**csiE, Stationary phase-inducible protein CsiE, Escherichia coli**

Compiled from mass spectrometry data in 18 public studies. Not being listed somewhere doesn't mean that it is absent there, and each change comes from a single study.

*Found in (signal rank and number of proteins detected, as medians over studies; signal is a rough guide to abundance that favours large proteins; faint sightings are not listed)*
cultured cells — rank 1300 of 2500 (9 studies, middle half 1000 to 1400)
cultured cells (Escherichia coli with Escherichia phage hildybeyeler) — rank 1400 of 2400 (1 study)
cultured cells (Escherichia coli with Escherichia virus T7) — rank 1800 of 2700 (1 study)

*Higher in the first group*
human serum vs RPMI medium, 2 h, in Escherichia coli clinical strain B36 cells: 1.6x (n=6)
5x rnpA49 amplification vs rnpA49 parent, both at 40 C, in Escherichia coli K-12 MG1655 cultures: 2x (n=2)
tusA deletion vs wild type, in Escherichia coli BW25113 cells grown anaerobically in LB with nitrate: 1.6x (n=3)
evolved K4Me1 vs K4e parental strain, in engineered formatotrophic Escherichia coli K4 strains: 2.1x (n=3)
evolved K4Me2 vs K4e parental strain, in engineered formatotrophic Escherichia coli K4 strains: 2.6x (n=3)
tolC ybjP double deletion vs wild type, exponential phase, in Escherichia coli BW25113 cells grown in Mueller Hinton broth, exponential phase: 2.2x (n=3)

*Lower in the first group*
hfq deletion vs wild type, in Escherichia coli K-12 MG1655 cells grown in Gutnick minimal medium and nitrogen-starved for 24 h: 1.8x (n=3)
lon E240K suppressor vs rnpA49 parent, both at 30 C, in Escherichia coli K-12 MG1655 cultures: 2x (n=2)
corramycin (0.125x MIC) vs DMSO, in Escherichia coli ATCC 25922 cells grown in LB to early stationary phase: quantified only in DMSO control (n=4)
tolC ybjP double deletion vs wild type, stationary phase, in Escherichia coli BW25113 cells grown in Mueller Hinton broth, stationary phase: 2.6x (n=3)

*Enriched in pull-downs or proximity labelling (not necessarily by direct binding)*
Resc4 pull-down vs column without bait, in soluble lysate of Escherichia coli on Ni-NTA columns: quantified only in Resc4 bait (n=2)